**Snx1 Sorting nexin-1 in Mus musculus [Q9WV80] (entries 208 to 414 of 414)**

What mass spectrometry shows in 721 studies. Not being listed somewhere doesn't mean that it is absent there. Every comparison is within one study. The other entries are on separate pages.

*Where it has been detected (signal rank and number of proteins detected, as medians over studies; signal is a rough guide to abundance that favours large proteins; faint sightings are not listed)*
Neuro-2a cells | no. 1500 of 5200 (2 studies, 1400 to 1700)
activated CD4+ T cells | no. 1400 of 4600 (2 studies, 1300 to 1500)
ML-1 cells | no. 1800 of 7000 (1 study)
3T3-L1 adipocytes | no. 1200 of 3000 (1 study)
CT26 cells | no. 970 of 2100 (1 study)
cortical neurons (Mus musculus with West Nile virus) | no. 1500 of 4800 (1 study)
corpus callosum | no. 1500 of 5100 (2 studies, 1500 to 1600)
suprachiasmatic nucleus | no. 830 of 1500 (1 study)
diaphragm | no. 1700 of 6100 (1 study)
brain endothelial cells | no. 1300 of 3700 (6 studies, 320 to 3000)
brainstem | no. 1500 of 5000 (2 studies, 1300 to 1700)
T cells | no. 1700 of 6100 (3 studies, 1600 to 1900)
small intestine epithelium | no. 1400 of 4200 (2 studies, 1300 to 1500)
aortic arch | no. 960 of 1900 (2 studies, 540 to 1400)
MEF cells | no. 1600 of 5100 (1 study)
visceral adipose tissue | no. 1700 of 6300 (2 studies, 1300 to 2100)
neural progenitor cells | no. 1100 of 2400 (3 studies, 690 to 1200)
full-grown oocytes | no. 1400 of 4200 (1 study)
olfactory bulb | no. 1300 of 3600 (3 studies, 1200 to 1700)
E0771 cells | no. 1700 of 6000 (1 study)
GT1-7 cells | no. 1400 of 3700 (1 study)
cecum | no. 1500 of 4200 (1 study)
forebrain excitatory neurons | no. 1500 of 4700 (1 study)
pancreas | no. 2000 of 7400 (2 studies, 1500 to 2400)
back skin | no. 1400 of 3600 (1 study)
cortical cultures | no. 1500 of 4200 (1 study)
leukemia stem cells | no. 1800 of 6100 (2 studies)
Hepa 1-6 cells | no. 1800 of 6100 (2 studies, 900 to 2700)
prostate | no. 1300 of 3100 (2 studies)
calvarial osteoblasts | no. 1600 of 4800 (1 study)
monocytic MDSCs | no. 1000 of 1900 (1 study)
C2C12 myotubes | no. 1400 of 3700 (4 studies, 640 to 1800)
kidney medullary cells | no. 1500 of 4200 (1 study)
marginal zone B cells | no. 1700 of 4900 (1 study)
splenic marginal zone B cells | no. 1700 of 4900 (1 study)
intestinal epithelial cells | no. 2000 of 7300 (1 study)
subcutaneous adipose tissue | no. 1900 of 6200 (2 studies, 1500 to 2300)
naive CD4+ T cells | no. 1500 of 3800 (3 studies, 1400 to 2200)
gastric epithelial cells | no. 1600 of 4400 (1 study)
naive CD8+ T cells | no. 1700 of 4700 (2 studies, 1600 to 1700)
embryonic stem cells | no. 1700 of 5000 (23 studies, middle half 1600 to 2200)
cerebrospinal fluid | no. 1300 of 2800 (1 study)
circle of Willis | no. 1600 of 4000 (1 study)
lung tumor-derived cells | no. 1100 of 1800 (1 study)
mammary tumor cells | no. 1300 of 2800 (2 studies, 1300 to 1400)
right atrium | no. 1900 of 5500 (2 studies, 1800 to 2000)
colon epithelium (Mus musculus with Citrobacter rodentium) | no. 2000 of 6300 (1 study)
cortical cultures (Mus musculus with Human alphaherpesvirus 1) | no. 1600 of 4100 (1 study)
gastruloids | no. 1800 of 5000 (1 study)
retinal progenitor cells | no. 1800 of 4700 (1 study)
ventral mesencephalon | no. 980 of 1500 (1 study)
cortical neurons | no. 1900 of 5500 (7 studies, 800 to 2300)
peritoneal mast cells | no. 1800 of 4700 (1 study)
liver | no. 1900 of 5200 (66 studies, middle half 1400 to 2300)
spinal cord | no. 1500 of 3300 (5 studies, 1000 to 2300)
left atrium | no. 1900 of 5300 (2 studies, 1900 to 2000)
pluripotent stem cells | no. 2200 of 7000 (1 study)
cardiac outflow tract | no. 2100 of 6200 (1 study)
heart left ventricle | no. 1900 of 4700 (2 studies)
cardiac endothelial cells | no. 1300 of 2100 (1 study)
mIMCD-3 cells | no. 2000 of 5100 (2 studies, 1800 to 2200)
Pfa1 embryonic fibroblasts | no. 1200 of 1900 (1 study)
forepaw | no. 1700 of 3500 (1 study)
Th17 cells | no. 1900 of 4600 (2 studies, 1500 to 2300)
brown adipose tissue | no. 1900 of 4700 (7 studies, 430 to 2500)
medial prefrontal cortex | no. 1400 of 2400 (1 study)
synovial fluid | no. 1300 of 2000 (1 study)
muscle | no. 1700 of 3500 (2 studies, 1100 to 2300)
heart | no. 2000 of 4400 (22 studies, middle half 1800 to 2300)
CGR8 cells | no. 2300 of 6000 (1 study)
mixed forebrain culture | no. 1700 of 3300 (1 study)
calvaria | no. 2000 of 4600 (1 study)
ear dermis | no. 1300 of 2000 (1 study)
inhibitory forebrain neurons | no. 1800 of 3800 (1 study)
granulosa cells | no. 1700 of 3200 (1 study)
skeletal muscle | no. 1800 of 3700 (8 studies, middle half 1100 to 2500)
right ventricle | no. 2100 of 4900 (3 studies, 2100 to 2600)
muscle-tendon junction | no. 1800 of 3400 (1 study)
back skin dermis | no. 1300 of 1900 (1 study)
aorta | no. 1800 of 3600 (5 studies, 840 to 2000)
adipose tissue | no. 2500 of 6500 (1 study)
motor cortex | no. 1400 of 2100 (1 study)
Purkinje cells | no. 1600 of 2600 (1 study)
aortic root | no. 1500 of 2400 (1 study)
cardiomyocytes | no. 2400 of 5800 (2 studies, 2100 to 2700)
blood plasma | no. 1600 of 2400 (1 study)
lymph node fibroblastic reticular cells | no. 1700 of 2800 (1 study)
sublingual gland | no. 2000 of 3900 (1 study)
Paneth cells | no. 2300 of 4600 (1 study)
left ventricle | no. 2400 of 4900 (4 studies, 1900 to 3500)
Paneth cells (Mus musculus with Salmonella enterica) | no. 2300 of 4600 (1 study)
induced regulatory T cells | no. 2100 of 3800 (1 study)
heart infarct border zone | no. 1900 of 2900 (1 study)
gastrocnemius muscle | no. 2500 of 4700 (2 studies, 2200 to 2800)
soleus muscle | no. 2500 of 4800 (5 studies, 1700 to 3000)
mammary xenograft tumor (Homo sapiens with Mus musculus) | no. 3400 of 8100 (1 study)
submandibular gland | no. 2500 of 3900 (1 study)
quadriceps muscle | no. 2800 of 4700 (2 studies, 2300 to 3300)
hippocampal graft (Homo sapiens with Mus musculus) | no. 4700 of 7600 (1 study)

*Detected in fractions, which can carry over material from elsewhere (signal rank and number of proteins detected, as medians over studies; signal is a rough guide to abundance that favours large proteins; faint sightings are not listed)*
brain endothelial cells, extracellular vesicles | no. 200 of 4900 (1 study)
liver, extracellular matrix | no. 300 of 2800 (1 study)
kidney, nuclear extract | no. 600 of 7200 (1 study)
bone marrow, cytoplasm | no. 610 of 7300 (1 study)
hippocampus, cytosol | no. 800 of 7800 (1 study)
bone marrow-derived macrophages, phagosomes | no. 430 of 2100 (1 study)
primary myoblasts, cytoplasm | no. 590 of 3800 (1 study)
cerebral cortex, cytosol | no. 880 of 8200 (1 study)
astrocytes, culture medium | no. 600 of 3400 (1 study)
C2C12 cells, cytoplasm | no. 910 of 6900 (1 study)
lung, soluble fraction | no. 480 of 1900 (1 study)
MH-S cells, extracellular vesicles | no. 750 of 4300 (1 study)
E0771 LM2 cells, plasma membrane | no. 680 of 3300 (1 study)
cerebral cortex, synaptosomes | no. 1100 of 8100 (1 study)
cerebral cortex, synaptoneurosomes | no. 1200 of 8600 (1 study)
spinal cord, insoluble fraction | no. 780 of 3800 (1 study)
lung, insoluble fraction | no. 570 of 2000 (1 study)
lung, nuclear extract | no. 1100 of 7400 (1 study)
cancer-associated fibroblasts, culture medium | no. 780 of 3400 (1 study)
striatum, synaptosomes | no. 1200 of 7800 (1 study)
pancreas, soluble fraction | no. 900 of 4000 (1 study)
brain, synaptic vesicles | no. 830 of 3100 (1 study)
cortical neuron soma, soma | no. 1200 of 5800 (1 study)
brain microvessels, microvascular fragments | no. 1500 of 9100 (1 study)
hippocampus, synaptosomes | no. 1300 of 6400 (2 studies, 1200 to 1400)
dermal microvascular endothelial cells, extracellular vesicles | no. 950 of 3300 (1 study)
brain and spinal cord, myelin | no. 1100 of 4400 (1 study)
heart left ventricle, soluble fraction | no. 1300 of 5500 (1 study)
liver, cytoplasm | no. 1400 of 6600 (1 study)
mesothelial cells, cytosol | no. 1200 of 4200 (1 study)
heart, membranes | no. 1300 of 4900 (1 study)
gonadal white adipocytes, culture medium | no. 1900 of 6900 (1 study)
bone marrow, membranes | no. 2200 of 8500 (1 study)

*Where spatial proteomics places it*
cytoplasm | liver
nucleus (UniProt gives endosome membrane and Golgi) | RAW264.7 cells

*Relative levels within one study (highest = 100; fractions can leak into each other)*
kidney 100, brain 75, liver 50
lung 100, thymus 43, spleen 37, kidney 22
blastocyst 100, morula 23, 8-cell embryo 11, 4-cell embryo 7, down to late 1-cell embryo 3
cultured microglia 100, BV-2 cells 38, microglia 28
kidney 100, small intestine 51, brain 51, subcutaneous white adipose tissue 46, down to skeletal muscle 13
sciatic nerve 100, dorsal spinal cord 66, dorsal root ganglion 58, paw skin 50
fractions of neural stem cells: cytosol 100, whole 72, nucleus 18
fractions of 4T1 cells: large extracellular vesicles 100, 2800 g pellet 91, blebbisomes 58, small extracellular vesicles 37, down to motile vesicles 22

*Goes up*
high-fat diet vs normal chow diet [aorta arch of adult male Ldlr-/- mice]: 1.6-fold (n=5)
blastocyst vs full-grown oocyte [blastocysts from C57BL/6J female x PWK/PhJ male mice, cultured in vitro from 8-cell embryos vs full-grown oocytes of C57BL/6J female mice]: 73-fold (n=2)
insulin glargine vs vehicle, in Atm knockout [cerebellum of adult mice]: 1.7-fold (n=3)
day 3 vs day 0 of reprogramming, wild-type [mouse embryonic fibroblasts and early iPSC colonies during reprogramming with Yamanaka factors]: 2.9-fold (n=3)
day 3 vs day 0 of reprogramming, CYLD-deficient [mouse embryonic fibroblasts and early iPSC colonies during reprogramming with Yamanaka factors]: 1.6-fold (n=3)
4 weeks high-fat diet then 4 weeks chow vs 8 weeks regular chow [epididymal visceral white adipose tissue of mice]: 2.4-fold (n=5)
120 h vs 0 h [mouse embryonic stem cell-derived gastruloids]: 1.8-fold (n=3)
hepatocyte-specific HyD-LIR-Venus expression (Alb-Cre) vs HyD-LIR flox/flox control without Cre [livers of 5-week-old HyD-LIR flox/flox mice]: 1.6-fold
hepatocyte-specific Atg7 knockout vs control [cytoplasmic fraction of livers from 3-month-old C57BL/6 mice]: 1.5-fold
4F mini-oocytes (day 21) vs in vivo fully grown oocytes [oocyte-like cells (mini-oocytes) induced in culture from mouse embryonic stem cells vs fully grown oocytes collected from ovaries of mice]: 2.4-fold (n=3)
8F mini-oocytes (day 21) vs in vivo fully grown oocytes [oocyte-like cells (mini-oocytes) induced in culture from mouse embryonic stem cells vs fully grown oocytes collected from ovaries of mice]: 2.8-fold (n=3)
morula vs 8-cell embryo [mouse oocytes and preimplantation embryos]: 1.8-fold (n=3)

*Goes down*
FOXO inhibitor vs none, both under mTOR inhibitor for 5 days [single pre-implantation mouse embryos]: 1.9-fold (n=4)
FOXO inhibitor vs none, both with L-carnitine under mTOR inhibitor for 5 days [single pre-implantation mouse embryos]: 1.6-fold (n=5)
CpG ODN 1668 vs vehicle control [CD8+ T cells from mouse spleen expanded ex vivo]: 1.7-fold (n=5)
wild-type C. rodentium-attached cells (6 dpi) vs uninfected [EpCAM+ colonic epithelial cells sorted from distal colon of C57BL/6 mice]: 1.5-fold (n=3)
CRM12 C. rodentium-attached cells (6 dpi) vs uninfected [EpCAM+ colonic epithelial cells sorted from distal colon of C57BL/6 mice]: 1.6-fold (n=3)
CYLD-deficient vs wild-type, day 3 of reprogramming [mouse embryonic fibroblasts and early iPSC colonies during reprogramming with Yamanaka factors]: 2-fold (n=3)
CYLD-deficient vs wild-type, day 4 of reprogramming [mouse embryonic fibroblasts and early iPSC colonies during reprogramming with Yamanaka factors]: 1.9-fold (n=3)
72 h of epiblast-like cell induction vs untreated [mouse embryonic stem cells (E14TG2a) differentiated towards epiblast-like cells]: 1.6-fold (n=4)
epiblast-like stem cells (72 h) vs 2iL ground state [mouse E14Tg2a embryonic stem cells]: 1.9-fold (n=3)
epiblast-like cells (48 h differentiation) vs naive embryonic stem cells, both wild type [epiblast-like cells differentiated for 48 h from mouse J1 embryonic stem cells vs naive mouse J1 embryonic stem cells cultured in 2i/LIF]: 1.7-fold (n=3)
high-fat diet-induced obesity vs chow-fed control [inguinal white adipose tissue of adult male C57BL/6J mice]: 1.7-fold (n=5)
unilateral ureteral obstruction vs sham operation [kidney of adult mice]: 1.7-fold (n=5)
monocytic MDSC vs TAM [purified monocytic myeloid-derived suppressor cells differentiated ex vivo from bone marrow of C57BL/6 mice vs ex vivo differentiated bone marrow-derived myeloid cells of C57BL/6 mice cultured in B16F0-MCSF conditioned medium]: 2.9-fold (n=3)
postnatal day 5 vs day 2 [oocytes isolated from mouse ovaries]: 1.7-fold (n=6)
postnatal day 10 vs day 5 [oocytes isolated from mouse ovaries]: 2-fold (n=6)
postnatal day 15 vs day 10 [oocytes isolated from mouse ovaries]: 1.7-fold (n=6)

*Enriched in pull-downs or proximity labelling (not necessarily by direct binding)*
astrocyte TurboID pull-down vs tdTomato control pull-down, both PBS-injected [streptavidin pull-downs of biotinylated proteins from cortex of adult mice with astrocyte-specific AAV expression]: 2.9-fold (n=3)
astrocyte TurboID pull-down vs tdTomato control pull-down, both LPS-injected [streptavidin pull-downs of biotinylated proteins from cortex of adult mice with astrocyte-specific AAV expression]: 4.2-fold (n=3)
CD5-OST pull-down vs wild-type control pull-down, not stimulated [Strep-Tactin pull-downs from short-term expanded primary CD4+ T cells of mice]: 11-fold (n=3)
CD5-OST pull-down vs wild-type control pull-down, anti-CD3 and anti-CD4 stimulation for 30 s [Strep-Tactin pull-downs from short-term expanded primary CD4+ T cells of mice]: 34-fold (n=3)
CD5-OST pull-down vs wild-type control pull-down, anti-CD3 and anti-CD4 stimulation for 120 s [Strep-Tactin pull-downs from short-term expanded primary CD4+ T cells of mice]: 52-fold (n=3)
CD5-OST pull-down vs wild-type control pull-down, pervanadate for 300 s [Strep-Tactin pull-downs from short-term expanded primary CD4+ T cells of mice]: 15-fold (n=3)
ATG7(1) pull-down vs empty vector pull-down [anti-FLAG pull-downs from Atg7 knockout mouse embryonic fibroblasts]: 2.3-fold (n=3)
Advillin-Cre TurboID vs Cre-negative control, both given biotin water [streptavidin pull-downs from plantar paw skin of adult mice fed biotin water]: quantified only in TurboID peripheral terminals (n=9)

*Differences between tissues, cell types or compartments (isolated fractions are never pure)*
MoVes vs small EVs [extracellular vesicles from mouse 4T1 breast cancer cells]: 1.5-fold lower (n=3)
MoVes vs large EVs [extracellular vesicles from mouse 4T1 breast cancer cells]: 5.2-fold lower (n=3)
BFP-positive vs reporter-negative cells [FACS-sorted cells from mouse embryonic stem cell-derived gastruloids]: 1.8-fold lower (n=3)
kidney vs brain [Mus musculus]: 1.4-fold higher (n=2)
kidney vs liver, ZT4 [Mus musculus nuclear extract]: 6.1-fold higher (n=3)
kidney vs liver, ZT7 [Mus musculus nuclear extract]: 4.6-fold higher (n=3)
kidney vs liver, ZT10 [Mus musculus nuclear extract]: 2.4-fold higher (n=3)
liver vs brain [Mus musculus]: 1.5-fold lower (n=2)
lung vs kidney [Mus musculus]: 3.9-fold higher (n=3)
lung vs liver, ZT7 [Mus musculus nuclear extract]: 2.8-fold higher (n=3)
mesangial cells vs endothelial cells [Mus musculus]: 1.8-fold lower (n=5)
nucleus vs whole cell input [mouse neural stem cells]: 3.9-fold lower (n=4)
nucleus vs cytosol [mouse neural stem cells]: 5.6-fold lower (n=4)
exosomes vs parental cell lysate [Mus musculus T-cell blasts]: 16-fold lower (n=3)
tendon vs central muscle [soleus muscle of mice, dissected into parts]: 3.8-fold higher (n=4)
tendon vs muscle-tendon junction [soleus muscle of mice, dissected into parts]: 2.9-fold higher (n=4)

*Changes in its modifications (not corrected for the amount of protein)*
S117 phosphorylation (Q9WV80): chronic insulin vs untreated, both insulin-stimulated [mouse 3T3-L1 adipocytes differentiated in culture]: 1.6-fold higher (n=4)
S117 phosphorylation (Q9WV80): TNF vs untreated, both insulin-stimulated [mouse 3T3-L1 adipocytes differentiated in culture]: 1.6-fold higher (n=4)
S117 phosphorylation (Q9WV80): MEK inhibitor vs DMSO [mouse Ba/F3 pro-B cells expressing JAK2 V617F]: 2.3-fold higher (n=4)
S188 phosphorylation (Q9WV80): enalapril and metoprolol vs saline, in sham-operated mice [left ventricle tissue of adult mice]: 2.3-fold lower (n=6)
S188 phosphorylation (Q9WV80): pilocarpine-induced status epilepticus vs mock treatment, both 4 h after, diazepam given to both [hippocampus of adult male C57BL/6N mice]: 1.7-fold higher (n=4)
S188 phosphorylation (Q9WV80): long-acting glucagon analogue vs vehicle, chow diet [liver of mice]: 3.7-fold higher (n=4)
S188 phosphorylation (Q9WV80): long-acting glucagon analogue vs vehicle, wild type on high-fat diet [liver of mice]: 3-fold higher (n=4)
S188 phosphorylation (Q9WV80): compound 258 (2 h) vs vehicle (2 h) [muscle bundles of mice]: 5.5-fold higher (n=5)
S188 phosphorylation (Q9WV80): day 3 vs day 1 after plating, Erk1 R84H [mouse NIH3T3 cell clones stably expressing human Erk1]: 3.4-fold higher (n=3)
S188 phosphorylation (Q9WV80): day 3 vs day 1 after plating, Erk1 R84S [mouse NIH3T3 cell clones stably expressing human Erk1]: 2.3-fold higher (n=3)
T112 phosphorylation (Q9WV80): insulin (100 nM, 10 min) vs no insulin, in dexamethasone-treated cells [mouse 3T3-L1 adipocytes differentiated in culture]: 4.9-fold higher (n=4)
T112 phosphorylation (Q9WV80): dexamethasone vs untreated, both unstimulated [mouse 3T3-L1 adipocytes differentiated in culture]: 4.7-fold lower (n=4)
Y162 phosphotyrosine (Q9WV80): Fgfr2 lacking exon 18 vs full-length Fgfr2 [mouse NMuMG mammary epithelial cells stably expressing the indicated construct]: 1.9-fold higher (n=3)